Title: H7BYZ3, EF-hand domain-containing protein, Homo sapiens

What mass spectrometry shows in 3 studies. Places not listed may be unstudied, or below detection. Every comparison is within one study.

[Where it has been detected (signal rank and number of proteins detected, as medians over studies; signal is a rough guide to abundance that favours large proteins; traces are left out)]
prefrontal cortex [#890 of 1600 (1 study)]
Kasumi-1 cells [#1600 of 4200 (1 study)]
K029A cells [#3600 of 6300 (1 study)]

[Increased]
pitavastatin (24 h) vs DMSO, in BRAF-inhibitor resistant cells [human K029A melanoma cells]: 1.4× (n=3)
pitavastatin plus GGPP vs pitavastatin alone, in BRAF-inhibitor resistant cells [human K029A melanoma cells]: 1.3× (n=3)